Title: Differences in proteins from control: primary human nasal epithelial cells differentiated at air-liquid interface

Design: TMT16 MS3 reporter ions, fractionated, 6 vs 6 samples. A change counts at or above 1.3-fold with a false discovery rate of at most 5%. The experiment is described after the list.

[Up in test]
- N, Nucleoprotein [A0A6C0T6Z7] from Severe acute respiratory syndrome coronavirus 2	91x, 6/6 agree, q=4e-07
- ORF3a, ORF3a protein [A0A6C0X267] from Severe acute respiratory syndrome coronavirus 2	82x, 6/6 agree, q=0.0003
- SNX33, Sorting nexin-33 [Q8WV41]	35x, 6/6 agree, q=4e-07
- orf8, Orf8 protein [A0A6C1B880] from Severe acute respiratory syndrome coronavirus 2	28x, 6/6 agree, q=0.0002
- IFIT2, Interferon-induced protein with tetratricopeptide repeats 2 [P09913]	28x, 6/6 agree, q=0.0001
- IFIT1, Antiviral innate immune response effector IFIT1 [P09914]	25x, 6/6 agree, q=0.0001
- M, Membrane protein [A0A6C0NA72] from Severe acute respiratory syndrome coronavirus 2	24x, 6/6 agree, q=2e-05
- ISG15, Ubiquitin-like protein ISG15 [P05161]	17x, 6/6 agree, q=0.0003
- IFIT3, Interferon-induced protein with tetratricopeptide repeats 3 [O14879]	17x, 6/6 agree, q=0.0003
- S, Spike glycoprotein [A0A6C0X2H7] from Severe acute respiratory syndrome coronavirus 2	17x, 6/6 agree, q=2e-05
- HOOK3, Protein Hook homolog 3 [Q86VS8]	14x, 6/6 agree, q=0.0004
- MX1, Interferon-induced GTP-binding protein Mx1 [P20591]	8.8x, 6/6 agree, q=0.0004
- APOBEC3A/APOBEC3B, DNA dC->dU-editing enzyme APOBEC-3A [P31941]	7.3x, 6/6 agree, q=0.005
- OAS1, 2'-5'-oligoadenylate synthase 1 [P00973]	6.1x, 6/6 agree, q=0.0004
- EPSTI1, Epithelial-stromal interaction protein 1 [Q96J88]	6x, 6/6 agree, q=0.005
- ORF1ab, ORF1a polyprotein [A0A6C0RSH1] from Severe acute respiratory syndrome coronavirus 2	5.8x, 6/6 agree, q=3e-05
- MX2, Interferon-induced GTP-binding protein Mx2 [P20592]	5.5x, 6/6 agree, q=0.001
- IDO1, Indoleamine 2,3-dioxygenase 1 [P14902]	5.4x, 6/6 agree, q=0.003
- CNTRL, Centriolin [Q7Z7A1]	4.9x, 6/6 agree, q=0.001
- OAS2, 2'-5'-oligoadenylate synthase 2 [P29728]	3.8x, 6/6 agree, q=0.0006
- STAT1, Signal transducer and activator of transcription 1-alpha/beta [P42224]	3.4x, 6/6 agree, q=0.0004
- LDLR, Low-density lipoprotein receptor [P01130]	2.9x, 6/6 agree, q=0.01
- RIGI, Antiviral innate immune response receptor RIG-I [O95786]	2.6x, 6/6 agree, q=0.005
- TRRAP, Transformation/transcription domain-associated protein [Q9Y4A5]	2.6x, 6/6 agree, q=0.0004
- DDX60, Probable ATP-dependent RNA helicase DDX60 [Q8IY21]	2.6x, 6/6 agree, q=0.005
- HLA-B, HLA class I histocompatibility antigen, B alpha chain [P01889]	2.5x, 6/6 agree, q=0.006
- OAS3, 2'-5'-oligoadenylate synthase 3 [Q9Y6K5]	2.5x, 6/6 agree, q=0.009
- GBP1, Guanylate-binding protein 1 [P32455]	2.2x, 6/6 agree, q=0.01
- SP110, Sp110 nuclear body protein [Q9HB58]	2.1x, 6/6 agree, q=0.009
- UBE2L6, Ubiquitin/ISG15-conjugating enzyme E2 L6 [O14933]	2.1x, 6/6 agree, q=0.005
- PLSCR1, Phospholipid scramblase 1 [O15162]	2.1x, 6/6 agree, q=0.02
- HERC6, Probable E3 ubiquitin-protein ligase HERC6 [Q8IVU3]	2x, 6/6 agree, q=0.0005
- SQSTM1, Sequestosome-1 [Q13501]	2x, 6/6 agree, q=0.002
- IFIT5, Interferon-induced protein with tetratricopeptide repeats 5 [Q13325]	1.9x, 6/6 agree, q=0.04
- TTC39B, Tetratricopeptide repeat protein 39B [Q5VTQ0]	1.9x, 6/6 agree, q=0.02
- LGALS9, Galectin-9 [O00182]	1.8x, 6/6 agree, q=0.001
- EIF2AK2, Interferon-induced, double-stranded RNA-activated protein kinase [P19525]	1.8x, 6/6 agree, q=0.005
- STAT2, Signal transducer and activator of transcription 2 [P52630]	1.8x, 6/6 agree, q=0.01
- HMGCS1, Hydroxymethylglutaryl-CoA synthase, cytoplasmic [Q01581]	1.8x, 6/6 agree, q=0.02
- FASTKD2, FAST kinase domain-containing protein 2, mitochondrial [Q9NYY8]	1.8x, 6/6 agree, q=0.007
- TYMP, Thymidine phosphorylase [P19971]	1.7x, 6/6 agree, q=0.01
- TAPBP, Tapasin [O15533]	1.7x, 6/6 agree, q=0.009
- HK2, Hexokinase-2 [P52789]	1.7x, 6/6 agree, q=0.006
- SAMD9, Sterile alpha motif domain-containing protein 9 [Q5K651]	1.7x, 6/6 agree, q=0.02
- HLA-A, HLA class I histocompatibility antigen, A alpha chain [P04439]	1.6x, 6/6 agree, q=0.01
- PARP9, Protein mono-ADP-ribosyltransferase PARP9 [Q8IXQ6]	1.6x, 6/6 agree, q=0.004
- RNF213, E3 ubiquitin-protein ligase RNF213 [Q63HN8]	1.5x, 6/6 agree, q=0.009
- CMPK2, UMP-CMP kinase 2, mitochondrial [Q5EBM0]	1.5x, 6/6 agree, q=0.005
- DTX3L, E3 ubiquitin-protein ligase DTX3L [Q8TDB6]	1.5x, 6/6 agree, q=0.01
- SPATS2L, SPATS2-like protein [Q9NUQ6]	1.5x, 6/6 agree, q=0.04
- TRIM22, E3 ubiquitin-protein ligase TRIM22 [Q8IYM9]	1.4x, 6/6 agree, q=0.02
- PML, Protein PML [P29590]	1.4x, 6/6 agree, q=0.009
- TAP1, Antigen peptide transporter 1 [Q03518]	1.4x, 6/6 agree, q=0.005
- APOL2, Apolipoprotein L2 [Q9BQE5]	1.4x, 6/6 agree, q=0.03
- F3, Tissue factor [P13726]	1.4x, 6/6 agree, q=0.03
- TPM4, Tropomyosin alpha-4 chain [P67936]	1.3x, 6/6 agree, q=0.04
- PNPT1, Polyribonucleotide nucleotidyltransferase 1, mitochondrial [Q8TCS8]	1.3x, 6/6 agree, q=0.05
- CKAP4, Cytoskeleton-associated protein 4 [Q07065]	1.3x, 6/6 agree, q=0.005
- TRIM25, E3 ubiquitin/ISG15 ligase TRIM25 [Q14258]	1.3x, 6/6 agree, q=0.03

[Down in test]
- IGFBP2, Insulin-like growth factor-binding protein 2 [P18065]	2.7x, 6/6 agree, q=9e-05
- CYP4B1, Cytochrome P450 4B1 [P13584]	2.5x, 6/6 agree, q=0.0003
- IGFBP7, Insulin-like growth factor-binding protein 7 [Q16270]	2.4x, 6/6 agree, q=0.02
- PDCD4, Programmed cell death protein 4 [Q53EL6]	2.2x, 6/6 agree, q=0.03
- SDC4, Syndecan-4 [P31431]	2.1x, 6/6 agree, q=0.0006
- PTPRF, Receptor-type tyrosine-protein phosphatase F [P10586]	2.1x, 6/6 agree, q=0.0007
- DNAAF3, Dynein axonemal assembly factor 3 [Q8N9W5]	2x, 6/6 agree, q=0.01
- PIGR, Polymeric immunoglobulin receptor [P01833]	2x, 6/6 agree, q=0.009
- CHCHD2/CHCHD2P9, Coiled-coil-helix-coiled-coil-helix domain-containing protein 2 [Q9Y6H1]	1.8x, 6/6 agree, q=0.002
- IGFBP5, Insulin-like growth factor-binding protein 5 [P24593]	1.8x, 6/6 agree, q=0.01
- MSLN, Mesothelin [Q13421]	1.8x, 6/6 agree, q=0.02
- SERPINF1, Pigment epithelium-derived factor [P36955]	1.8x, 6/6 agree, q=0.007
- KLK11, Kallikrein-11 [Q9UBX7]	1.7x, 6/6 agree, q=0.003
- CRIP1, Cysteine-rich protein 1 [P50238]	1.7x, 6/6 agree, q=0.002
- HPGD, 15-hydroxyprostaglandin dehydrogenase [NAD(+)] [P15428]	1.6x, 6/6 agree, q=0.009
- TMPRSS2, Transmembrane protease serine 2 [O15393]	1.6x, 6/6 agree, q=0.04
- MMP10, Stromelysin-2 [P09238]	1.6x, 6/6 agree, q=0.03
- LRRC46, Leucine-rich repeat-containing protein 46 [Q96FV0]	1.6x, 6/6 agree, q=0.01
- CST3, Cystatin-C [P01034]	1.6x, 6/6 agree, q=0.01
- EYA2, Protein phosphatase EYA2 [O00167]	1.6x, 6/6 agree, q=0.02
- UBL3, Ubiquitin-like protein 3 [O95164]	1.6x, 6/6 agree, q=0.02
- CDH1, Cadherin-1 [P12830]	1.6x, 5/6 agree, q=0.04
- ARHGAP39, Rho GTPase-activating protein 39 [Q9C0H5]	1.5x, 6/6 agree, q=0.03
- WRAP53, Telomerase Cajal body protein 1 [Q9BUR4]	1.5x, 6/6 agree, q=0.03
- CLU, Clusterin [P10909]	1.5x, 6/6 agree, q=0.01
- CHST9, Carbohydrate sulfotransferase 9 [Q7L1S5]	1.5x, 6/6 agree, q=0.02
- CHL1, Neural cell adhesion molecule L1-like protein [O00533]	1.5x, 6/6 agree, q=0.03
- ALCAM, CD166 antigen [Q13740]	1.5x, 6/6 agree, q=0.01
- CDKN1B, Cyclin-dependent kinase inhibitor 1B [P46527]	1.5x, 6/6 agree, q=0.05
- CTNNB1, Catenin beta-1 [P35222]	1.4x, 6/6 agree, q=0.03
- TC2N, Tandem C2 domains nuclear protein [Q8N9U0]	1.4x, 6/6 agree, q=0.04
- CP, Ceruloplasmin [P00450]	1.4x, 6/6 agree, q=0.04
- DSC2, Desmocollin-2 [Q02487]	1.3x, 6/6 agree, q=0.04
- ABCA13, ATP-binding cassette sub-family A member 13 [Q86UQ4]	1.3x, 6/6 agree, q=0.03
- MIPEP, Mitochondrial intermediate peptidase [Q99797]	1.3x, 6/6 agree, q=0.01
- UBXN10, UBX domain-containing protein 10 [Q96LJ8]	1.3x, 6/6 agree, q=0.04
- RPS6KA5, Ribosomal protein S6 kinase alpha-5 [O75582]	1.3x, 6/6 agree, q=0.04
- NOS2, Nitric oxide synthase, inducible [P35228]	1.3x, 6/6 agree, q=0.02

What differed: SARS-CoV-2 infection (72 h) vs mock infection. Differentiated nasal epithelial cultures grown from adult donors were either infected with SARS-CoV-2 or mock-infected, and whole-cell lysates were taken 72 h later. Each infected culture was paired with a mock culture from the same donor. Infected airway cells sense viral RNA and release type I and III interferons, which induce interferon-stimulated genes (ISGs) that restrict the virus. In this nasal model, that interferon response is delayed relative to viral replication.

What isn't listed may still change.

Viral proteins (N, ORF3a, ORF8, M, S and ORF1ab) rank among the largest increases; their very large folds mainly reflect near-zero background in mock cultures. A broad ISG response accompanies them: IFIT1-3, ISG15, MX1 and MX2, OAS1-3, STAT1, RIG-I, DDX60, GBP1 and HLA-B. Among the decreased proteins are the viral entry protease TMPRSS2, E-cadherin (CDH1), the polymeric immunoglobulin receptor and several IGF-binding proteins. The increase in the endosomal sorting nexin SNX33 is unexplained.